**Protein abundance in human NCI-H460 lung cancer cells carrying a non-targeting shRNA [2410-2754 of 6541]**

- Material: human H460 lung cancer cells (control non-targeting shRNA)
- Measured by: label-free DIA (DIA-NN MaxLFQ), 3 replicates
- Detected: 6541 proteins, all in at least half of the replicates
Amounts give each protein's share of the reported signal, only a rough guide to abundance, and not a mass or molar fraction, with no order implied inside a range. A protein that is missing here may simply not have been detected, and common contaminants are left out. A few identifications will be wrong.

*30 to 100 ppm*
- ATP-binding cassette sub-family D member 3 (ABCD3)
- Palmitoyl-protein thioesterase ABHD10, mitochondrial (ABHD10)
- Phosphatidylserine lipase ABHD16A (ABHD16A)
- Complex I assembly factor ACAD9, mitochondrial (ACAD9)
- Short-chain specific acyl-CoA dehydrogenase, mitochondrial (ACADS)
- Golgi resident protein GCP60 (ACBD3)
- Long-chain-fatty-acid--CoA ligase 4 (ACSL4)
- Acetyl-coenzyme A synthetase, cytoplasmic (ACSS2)
- ATPase family gene 2 protein homolog A (AFG2A)
- Protein argonaute-2 (AGO2)
- 1-acyl-sn-glycerol-3-phosphate acyltransferase beta (AGPAT2)
- Protein ELYS (AHCTF1)
- Neuroblast differentiation-associated protein AHNAK (AHNAK)
- A-kinase anchor protein 1, mitochondrial (AKAP1)
- N-acetylglucosamine-6-phosphate deacetylase (AMDHD2)
- Anaphase-promoting complex subunit 1 (ANAPC1)
- AP-1 complex subunit sigma-2 (AP1S2)
- DNA dC->dU-editing enzyme APOBEC-3B (APOBEC3B)
- MICOS complex subunit MIC27 (APOOL)
- Serine/threonine-protein kinase A-Raf (ARAF)
- Arfaptin-2 (ARFIP2)
- Arginine and glutamate-rich protein 1 (ARGLU1)
- Rho guanine nucleotide exchange factor 1 (ARHGEF1)
- Rho guanine nucleotide exchange factor 7 (ARHGEF7)
- Armadillo repeat-containing protein 6 (ARMC6)
- ASNSD1 upstream open reading frame protein (ASDURF)
- Sarcoplasmic/endoplasmic reticulum calcium ATPase 3 (ATP2A3)
- V-type proton ATPase subunit D (ATP6V1D)
- V-type proton ATPase subunit F (ATP6V1F)
- BRISC and BRCA1-A complex member 2 (BABAM2)
- Apoptosis regulator BAX (BAX)
- Bcl-2-like protein 1 (BCL2L1)
- Bcl-2-like protein 13 (BCL2L13)
- BMP-2-inducible protein kinase (BMP2K)
- Bisphosphoglycerate mutase (BPGM)
- BUD13 homolog (BUD13)
- Phospholipid transfer protein C2CD2L (C2CD2L)
- UPF0488 protein C8orf33 (C8orf33)
- Calcineurin-binding protein cabin-1 (CABIN1)
- Carnosine N-methyltransferase (CARNMT1)
- 3-oxoacyl-[acyl-carrier-protein] reductase (CBR4)
- Chromobox protein homolog 1 (CBX1)
- Coiled-coil domain-containing protein 43 (CCDC43)
- Coiled-coil domain-containing protein 50 (CCDC50)
- Coiled-coil domain-containing protein 9 (CCDC9)
- Vacuolar fusion protein CCZ1 homolog B (CCZ1B/CCZ1)
- Membrane cofactor protein (CD46)
- CD59 glycoprotein (CD59)
- Cell division cycle protein 16 homolog (CDC16)
- Anaphase-promoting complex subunit CDC26 (CDC26)
- CDP-diacylglycerol--inositol 3-phosphatidyltransferase (CDIPT)
- Threonylcarbamoyladenosine tRNA methylthiotransferase (CDKAL1)
- CDKN2A-interacting protein (CDKN2AIP)
- Centromere protein C (CENPC)
- Centrosomal protein of 85 kDa (CEP85)
- Chromatin assembly factor 1 subunit B (CHAF1B)
- Small ribosomal subunit protein mS37 (CHCHD1)
- Chromodomain-helicase-DNA-binding protein 1-like (CHD1L)
- Serine/threonine-protein kinase Chk1 (CHEK1)
- Protein cholesin (CHLSN)
- Charged multivesicular body protein 4a (CHMP4A)
- Probable cytosolic iron-sulfur protein assembly protein CIAO1 (CIAO1)
- Cold-inducible RNA-binding protein (CIRBP)
- CLIP-associating protein 2 (CLASP2)
- Chloride intracellular channel protein 4 (CLIC4)
- Ceroid-lipofuscinosis neuronal protein 6 (CLN6)
- Polyribonucleotide 5'-hydroxyl-kinase Clp1 (CLP1)
- Mitochondrial disaggregase (CLPB)
- UMP-CMP kinase 2, mitochondrial (CMPK2)
- Cytochrome c oxidase assembly factor 3 homolog, mitochondrial (COA3)
- Cytochrome c oxidase assembly factor 7 (COA7)
- Conserved oligomeric Golgi complex subunit 7 (COG7)
- Cytochrome c oxidase subunit 7C, mitochondrial (COX7C)
- Adapter molecule crk (CRK)
- Quinone oxidoreductase-like protein 1 (CRYZL1)
- Casein kinase II subunit alpha (CSNK2A1)
- Transcriptional repressor CTCF (CTCF)
- RNA polymerase-associated protein CTR9 homolog (CTR9)
- Copper homeostasis protein cutC homolog (CUTC)
- CWF19-like protein 1 (CWF19L1)
- Uncharacterized protein CXorf38 (CXorf38)
- Plasma membrane ascorbate-dependent reductase CYBRD1 (CYBRD1)
- DDB1- and CUL4-associated factor 7 (DCAF7)
- ATP-dependent DNA helicase DDX31 (DDX31)
- Probable ATP-dependent RNA helicase DDX41 (DDX41)
- Probable ATP-dependent RNA helicase DDX49 (DDX49)
- ATP-dependent RNA helicase DHX8 (DHX8)
- DNA methyltransferase 1-associated protein 1 (DMAP1)
- Mitochondrial import inner membrane translocase subunit TIM14 (DNAJC19)
- DnaJ homolog subfamily C member 21 (DNAJC21)
- DnaJ homolog subfamily C member 3 (DNAJC3)
- Deoxynucleotidyltransferase terminal-interacting protein 2 (DNTTIP2)
- Zinc finger protein ubi-d4 (DPF2)
- 2-(3-amino-3-carboxypropyl)histidine synthase subunit 2 (DPH2)
- D-aminoacyl-tRNA deacylase 1 (DTD1)
- Ethylmalonyl-CoA decarboxylase (ECHDC1)
- Enhancer of mRNA-decapping protein 3 (EDC3)
- Eukaryotic elongation factor 2 kinase (EEF2K)
- Elongation factor-like GTPase 1 (EFL1)
- ETS-related transcription factor Elf-1 (ELF1)
- ER membrane protein complex subunit 8 (EMC8)
- Extended synaptotagmin-2 (ESYT2)
- Exocyst complex component 1 (EXOC1)
- Exocyst complex component 3 (EXOC3)
- Fanconi anemia group I protein (FANCI)
- Fragile X messenger ribonucleoprotein 1 (FMR1)
- FAD-dependent oxidoreductase domain-containing protein 1 (FOXRED1)
- GA-binding protein alpha chain (GABPA)
- Polypeptide N-acetylgalactosaminyltransferase 2 (GALNT2)
- Golgi-specific brefeldin A-resistance guanine nucleotide exchange factor 1 (GBF1)
- GRIP and coiled-coil domain-containing protein 2 (GCC2)
- DNA replication complex GINS protein PSF1 (GINS1)
- Glutaminase kidney isoform, mitochondrial (GLS)
- Glia maturation factor beta (GMFB)
- Guanine nucleotide-binding protein subunit alpha-13 (GNA13)
- Dihydroxyacetone phosphate acyltransferase (GNPAT)
- Glycerol-3-phosphate dehydrogenase 1-like protein (GPD1L)
- Glutathione S-transferase Mu 3 (GSTM3)
- Transcription initiation factor IIB (GTF2B)
- General transcription factor IIH subunit 2 (GTF2H2/GTF2H2C)
- General transcription factor 3C polypeptide 5 (GTF3C5)
- GTP-binding protein 10 (GTPBP10)
- GTP-binding protein 2 (GTPBP2)
- 2-hydroxyacyl-CoA lyase 1 (HACL1)
- HCLS1-associated protein X-1 (HAX1)
- HBS1-like protein (HBS1L)
- Haloacid dehalogenase-like hydrolase domain-containing 5 (HDHD5)
- Protein Hikeshi (HIKESHI)
- Hydroxymethylglutaryl-CoA lyase, mitochondrial (HMGCL)
- Heme oxygenase 2 (HMOX2)
- Heterogeneous nuclear ribonucleoprotein L-like (HNRNPLL)
- HCLS1-binding protein 3 (HS1BP3)
- Very-long-chain 3-oxoacyl-CoA reductase (HSD17B12)
- (3R)-3-hydroxyacyl-CoA dehydrogenase (HSD17B8)
- Inactive hydroxysteroid dehydrogenase-like protein 1 (HSDL1)
- Immunity-related GTPase family Q protein (IRGQ)
- Iron-sulfur cluster assembly enzyme ISCU (ISCU)
- Kinesin-like protein KIF22 (KIF22)
- Kinesin-like protein KIFC1 (KIFC1)
- Importin subunit alpha-5 (KPNA1)
- L-2-hydroxyglutarate dehydrogenase, mitochondrial (L2HGDH)
- Lysocardiolipin acyltransferase 1 (LCLAT1)
- Leucine carboxyl methyltransferase 1 (LCMT1)
- LIM domain-binding protein 1 (LDB1)
- DNA ligase 1 (LIG1)
- Protein lin-28 homolog B (LIN28B)
- Endoplasmic reticulum junction formation protein lunapark (LNPK)
- E3 ubiquitin-protein ligase listerin (LTN1)
- Luc7-like protein 3 (LUC7L3)
- Protein LZIC (LZIC)
- Melanoma-associated antigen D2 (MAGED2)
- Microtubule-associated protein 1S (MAP1S)
- Microtubule-associated protein RP/EB family member 2 (MAPRE2)
- Mini-chromosome maintenance complex-binding protein (MCMBP)
- Mediator of DNA damage checkpoint protein 1 (MDC1)
- Chromatin modification-related protein MEAF6 (MEAF6)
- Methionine aminopeptidase 2 (METAP2)
- tRNA (guanine-N(7)-)-methyltransferase (METTL1)
- Lactadherin (MFGE8)
- Melanoma inhibitory activity protein 2 (MIA2)
- Transport and Golgi organization protein 1 homolog (MIA3)
- Migration and invasion enhancer 1 (MIEN1)
- Mesoderm induction early response protein 1 (MIER1)
- Corrinoid adenosyltransferase MMAB (MMAB)
- U3 small nucleolar ribonucleoprotein protein MPP10 (MPHOSPH10)
- Large ribosomal subunit protein uL13m (MRPL13)
- Large ribosomal subunit protein mL38 (MRPL38)
- Large ribosomal subunit protein mL39 (MRPL39)
- Large ribosomal subunit protein mL49 (MRPL49)
- Small ribosomal subunit protein bS16m (MRPS16)
- Large ribosomal subunit protein mL66 (MRPS18A)
- Metastasis-associated protein MTA3 (MTA3)
- Serine/threonine-protein kinase mTOR (MTOR)
- Myeloid-derived growth factor (MYDGF)
- Unconventional myosin-XVIIIa (MYO18A)
- N-alpha-acetyltransferase 25, NatB auxiliary subunit (NAA25)
- Neurochondrin (NCDN)
- Protein NDRG2 (NDRG2)
- NADH dehydrogenase [ubiquinone] 1 alpha subcomplex subunit 2 (NDUFA2)
- NADH dehydrogenase [ubiquinone] 1 beta subcomplex subunit 6 (NDUFB6)
- NADH dehydrogenase [ubiquinone] iron-sulfur protein 4, mitochondrial (NDUFS4)
- Adaptin ear-binding coat-associated protein 1 (NECAP1)
- Neudesin (NENF)
- Nuclear transcription factor Y subunit gamma (NFYC)
- Peptide-N(4)-(N-acetyl-beta-glucosaminyl)asparagine amidase (NGLY1)
- Deaminated glutathione amidase (NIT1)
- NF-kappa-B-activating protein (NKAP)
- 60S ribosomal export protein NMD3 (NMD3)
- Nucleoside diphosphate kinase 3 (NME3)
- BOS complex subunit NOMO1 (NOMO1)
- Ribosome biogenesis protein NOP53 (NOP53)
- 28S rRNA (cytosine-C(5))-methyltransferase (NSUN5)
- Cytosolic purine 5'-nucleotidase (NT5C2)
- 5'-nucleotidase domain-containing protein 1 (NT5DC1)
- 5'-nucleotidase domain-containing protein 2 (NT5DC2)
- Nuclear ubiquitous casein and cyclin-dependent kinase substrate 1 (NUCKS1)
- U8 snoRNA-decapping enzyme (NUDT16)
- FMR1-interacting protein NUFIP2 (NUFIP2)
- Nuclear pore complex protein Nup50 (NUP50)
- Nuclear RNA export factor 1 (NXF1)
- Prolyl 3-hydroxylase OGFOD1 (OGFOD1)
- ORM1-like protein 1 (ORMDL1)
- Oxysterol-binding protein-related protein 3 (OSBPL3)
- tRNA N6-adenosine threonylcarbamoyltransferase (OSGEP)
- Prolyl 4-hydroxylase subunit alpha-1 (P4HA1)
- Mitochondrial import inner membrane translocase subunit TIM16 (PAM16)
- Probable proline--tRNA ligase, mitochondrial (PARS2)
- Pericentriolar material 1 protein (PCM1)
- p53 and DNA damage-regulated protein 1 (PDRG1)
- Sister chromatid cohesion protein PDS5 homolog B (PDS5B)
- Phosphatidylinositol 4-kinase alpha (PI4KA)
- GPI-anchor transamidase component PIGT (PIGT)
- GPI-anchor transamidase component PIGU (PIGU)
- Pirin (PIR)
- Phosphatidylinositol transfer protein alpha isoform (PITPNA)
- Serine/threonine-protein kinase N1 (PKN1)
- Pleckstrin homology domain-containing family F member 2 (PLEKHF2)
- Perilipin-2 (PLIN2)
- Plastin-1 (PLS1)
- Protein PML (PML)
- Phosphomannomutase 2 (PMM2)
- Phosphomevalonate kinase (PMVK)
- DNA polymerase delta subunit 2 (POLD2)
- DNA polymerase subunit gamma-2 (POLG2)
- DNA-directed RNA polymerase I subunit RPA1 (POLR1A)
- DNA-directed RNA polymerases I and III subunit RPAC2 (POLR1D)
- DNA-directed RNA polymerase I subunit RPA49 (POLR1E)
- DNA-directed RNA polymerase II subunit RPB3 (POLR2C)
- DNA-directed RNA polymerase II subunit RPB9 (POLR2I)
- Protein phosphatase 1A (PPM1A)
- Calcineurin subunit B type 1 (PPP3R1)
- Serine/threonine-protein phosphatase 4 regulatory subunit 2 (PPP4R2)
- Serine/threonine-protein phosphatase 6 regulatory subunit 1 (PPP6R1)
- DNA primase small subunit (PRIM1)
- cAMP-dependent protein kinase type II-alpha regulatory subunit (PRKAR2A)
- Protein kinase C alpha type (PRKCA)
- Exopolyphosphatase PRUNE1 (PRUNE1)
- PSME3-interacting protein (PSME3IP1)
- Protein tyrosine phosphatase type IVA 1 (PTP4A1)
- Tyrosine-protein phosphatase non-receptor type 2 (PTPN2)
- Receptor-type tyrosine-protein phosphatase C (PTPRC)
- Securin (PTTG1)
- Partner of Y14 and mago (PYM1)
- R3H domain-containing protein 4 (R3HDM4)
- Rab11 family-interacting protein 1 (RAB11FIP1)
- Ras-related protein Rab-13 (RAB13)
- Ras-related protein Rab-23 (RAB23)
- Guanine nucleotide exchange factor for Rab-3A (RAB3IL1)
- Ras-related protein Rab-9A (RAB9A)
- Cell cycle checkpoint protein RAD1 (RAD1)
- Double-strand-break repair protein rad21 homolog (RAD21)
- Ral GTPase-activating protein subunit beta (RALGAPB)
- Retinoblastoma-associated protein (RB1)
- Retinol dehydrogenase 11 (RDH11)
- Transcription factor p65 (RELA)
- RalBP1-associated Eps domain-containing protein 1 (REPS1)
- Mitochondrial Rho GTPase 1 (RHOT1)
- 2-iminobutanoate/2-iminopropanoate deaminase (RIDA)
- Rab-interacting lysosomal protein (RILP)
- E3 ubiquitin-protein ligase RING1 (RING1)
- Ribonuclease T2 (RNASET2)
- E3 ubiquitin-protein ligase RNF213 (RNF213)
- Rho-associated protein kinase 1 (ROCK1)
- Ribulose-phosphate 3-epimerase-like protein 1 (RPEL1/RPE)
- Ribose-5-phosphate isomerase (RPIA)
- Ribosome-binding protein 1 (RRBP1)
- Ribosomal RNA-processing protein 8 (RRP8)
- Remodeling and spacing factor 1 (RSF1)
- RUN and FYVE domain-containing protein 1 (RUFY1)
- RUS family member 1 (RUSF1)
- Scavenger receptor class B member 1 (SCARB1)
- N-terminal kinase-like protein (SCYL1)
- SCY1-like protein 2 (SCYL2)
- Splicing regulator SDE2 (SDE2)
- SEC23-interacting protein (SEC23IP)
- Methanethiol oxidase (SELENBP1)
- Septin-8 (SEPTIN8)
- SHC-transforming protein 1 (SHC1)
- Shootin-1 (SHTN1)
- Mitochondrial outer membrane protein SLC25A46 (SLC25A46)
- Adenosine 3'-phospho 5'-phosphosulfate transporter 1 (SLC35B2)
- SAFB-like transcription modulator (SLTM)
- Survival motor neuron protein (SMN1)
- Sorting nexin-1 (SNX1)
- SPRY domain-containing protein 4 (SPRYD4)
- Steroid receptor RNA activator 1 (SRA1)
- Signal transducer and activator of transcription 5B (STAT5B)
- Double-stranded RNA-binding protein Staufen homolog 2 (STAU2)
- Striatin (STRN)
- Striatin-4 (STRN4)
- Syntaxin-3 (STX3)
- Syntaxin-binding protein 3 (STXBP3)
- Transcription elongation factor SPT6 (SUPT6H)
- Phosphatidate cytidylyltransferase, mitochondrial (TAMM41)
- Deoxyribonuclease TATDN1 (TATDN1)
- Tubulin-specific chaperone C (TBCC)
- Serine/threonine-protein kinase TBK1 (TBK1)
- F-box-like/WD repeat-containing protein TBL1XR1 (TBL1XR1)
- Telomeric repeat-binding factor 2 (TERF2)
- Testis-expressed protein 10 (TEX10)
- Dimethyladenosine transferase 1, mitochondrial (TFB1M)
- Tuftelin-interacting protein 11 (TFIP11)
- Acyl-coenzyme A thioesterase THEM4 (THEM4)
- Mitochondrial import inner membrane translocase subunit Tim17-B (TIMM17B)
- Mitochondrial import inner membrane translocase subunit Tim29 (TIMM29)
- Protein lifeguard 3 (TMBIM1)
- Transmembrane protein 106B (TMEM106B)
- Cell cycle control protein 50A (TMEM30A)
- Thioredoxin-related transmembrane protein 2 (TMX2)
- Protein disulfide-isomerase TMX3 (TMX3)
- EKC/KEOPS complex subunit TP53RK (TP53RK)
- TraB domain-containing protein (TRABD)
- TP53-regulated inhibitor of apoptosis 1 (TRIAP1)
- U5 small nuclear ribonucleoprotein TSSC4 (TSSC4)
- Thiosulfate sulfurtransferase (TST)
- Terminal uridylyltransferase 4 (TUT4)
- Thioredoxin domain-containing protein 9 (TXNDC9)
- Thioredoxin-like protein 4A (TXNL4A)
- NEDD8-activating enzyme E1 catalytic subunit (UBA3)
- UBX domain-containing protein 7 (UBXN7)
- UDP-glucose 6-dehydrogenase (UGDH)
- Regulator of nonsense transcripts 3B (UPF3B)
- Nucleolar pre-ribosomal-associated protein 1 (URB1)
- Ubiquitin carboxyl-terminal hydrolase 10 (USP10)
- Ubiquitin carboxyl-terminal hydrolase 47 (USP47)
- Ubiquitin carboxyl-terminal hydrolase 48 (USP48)
- Vesicle-associated membrane protein 7 (VAMP7)
- Vacuolar protein sorting-associated protein 11 homolog (VPS11)
- Vacuolar protein sorting-associated protein 45 (VPS45)
- Actin-binding protein WASF2 (WASF2)
- WD repeat-containing protein 44 (WDR44)
- Integrator complex assembly factor WDR73 (WDR73)
- Serine/threonine-protein kinase WNK1 (WNK1)
- Pre-mRNA-splicing regulator WTAP (WTAP)
- NEDD4-like E3 ubiquitin-protein ligase WWP2 (WWP2)
- DNA repair protein complementing XP-C cells (XPC)
- Tyrosine-protein kinase Yes (YES1)
- Synaptobrevin homolog YKT6 (YKT6)
- Threonylcarbamoyl-AMP synthase (YRDC)
- YTH domain-containing family protein 3 (YTHDF3)
- Transcriptional repressor protein YY1 (YY1)
- Zinc finger CCCH domain-containing protein 4 (ZC3H4)
- Zinc finger C3H1 domain-containing protein (ZFC3H1)
- Zinc finger MYM-type protein 4 (ZMYM4)
- Zinc finger protein 512 (ZNF512)